6-Deoxyglucitol

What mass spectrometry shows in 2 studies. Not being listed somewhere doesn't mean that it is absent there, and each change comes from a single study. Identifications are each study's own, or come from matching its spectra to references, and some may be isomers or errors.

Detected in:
- cultured cells (Acinetobacter johnsonii) [1 study]
- cultured cells (Acinetobacter radioresistens) [1 study]
- whole plant (Oryza sativa) [1 study]

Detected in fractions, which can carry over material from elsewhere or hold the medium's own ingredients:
- cultured cells, culture medium (Acinetobacter johnsonii) [1 study]
- cultured cells, culture medium (Acinetobacter radioresistens) [1 study]